## nat10 (RNA cytidine acetyltransferase) in Danio rerio

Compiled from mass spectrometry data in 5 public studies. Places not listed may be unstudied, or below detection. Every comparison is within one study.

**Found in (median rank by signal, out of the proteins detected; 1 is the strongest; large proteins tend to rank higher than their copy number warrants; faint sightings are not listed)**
• PAC2 cells | no. 410 of 6400 (1 study)
• larval trunk | no. 670 of 5700 (1 study)
• atrium | no. 2100 of 5300 (1 study)
• liver | no. 2200 of 5200 (1 study)
• larva | no. 2400 of 6000 (1 study)

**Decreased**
• zebrafish PAC2 embryonic cell line cultured cells; day 14 (stationary phase) vs day 8 (exponential phase): 1.8x (n=4)
• zebrafish PAC2 embryonic cell line cultured cells; day 28 (late stationary phase) vs day 4 (early exponential phase): 2.1x (n=3)
• zebrafish PAC2 embryonic cell line cultured cells; day 18 (early stationary phase) vs day 7 (mid-exponential phase): 2.3x (n=3)